# TG 49:4

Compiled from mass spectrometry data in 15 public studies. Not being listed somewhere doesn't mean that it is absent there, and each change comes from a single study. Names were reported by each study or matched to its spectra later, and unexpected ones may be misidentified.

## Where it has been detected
- blood plasma (Homo sapiens) [3 studies]
- blood serum (Homo sapiens) [2 studies]
- sciatic nerve (Mus musculus) [2 studies]
- subcutaneous adipose tissue (Homo sapiens) [1 study]
- visceral adipose tissue (Homo sapiens) [1 study]
- blood plasma (Mus musculus) [1 study]
- kidney (Mus musculus) [1 study]
- liver (Mus musculus) [1 study]
- heart (Mus musculus) [1 study]
- blood plasma (Rattus norvegicus) [1 study]
- supraspinatus muscle (Rattus norvegicus) [1 study]
- blood serum (Rattus norvegicus) [1 study]
- kidney (Rattus norvegicus) [1 study]
- lung (Rattus norvegicus) [1 study]

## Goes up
- obese vs lean, subcutaneous depot [subcutaneous white adipose tissue pools from humans]: 1.7× (n=3)
- 10 days after rotator cuff tear vs before tear [left supraspinatus muscle of rats]: 4.7× (n=5)
- 60 days after rotator cuff tear vs before tear [left supraspinatus muscle of rats]: 10× (n=5)
- obese vs lean, visceral depot [visceral white adipose tissue pools from humans]: 1.7× (n=3)

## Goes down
- 1 month vs baseline on the South Beach diet [plasma of obese postmenopausal breast cancer survivors on the South Beach diet weight-loss program]: 1.8× (n=10)
- Alport syndrome vs diabetic kidney disease [urine of adult human donors]: 1.6× (n=15)